Title: DUF4946 domain-containing protein (PA14_31440) in Pseudomonas aeruginosa

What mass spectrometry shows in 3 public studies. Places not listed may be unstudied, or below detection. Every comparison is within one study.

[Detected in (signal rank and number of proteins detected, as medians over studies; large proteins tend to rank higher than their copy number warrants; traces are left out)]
* pellicle biofilm: #1200 of 1800 (1 study)

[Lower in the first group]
* nutrient-replete growth vs 48 h nitrogen starvation [Pseudomonas aeruginosa UCBPP-PA14 cells in MOPS minimal medium]: 2.9x (n=4)
* 10 h vs 1 h of growth [Pseudomonas aeruginosa PA14 liquid cultures]: 1.5x (n=4)